**Nudt10 – Nudix hydrolase 11, Rattus norvegicus**

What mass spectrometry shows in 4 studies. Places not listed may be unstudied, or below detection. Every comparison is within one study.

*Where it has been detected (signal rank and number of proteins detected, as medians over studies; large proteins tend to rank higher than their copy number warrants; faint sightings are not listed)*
PC12 cells  no. 1300 of 3600 (1 study)
heart primordium  no. 2200 of 7200 (1 study)
primitive heart tube  no. 3100 of 7100 (1 study)
neurointermediate lobe of pituitary  no. 3300 of 7400 (2 studies, 2400 to 4200)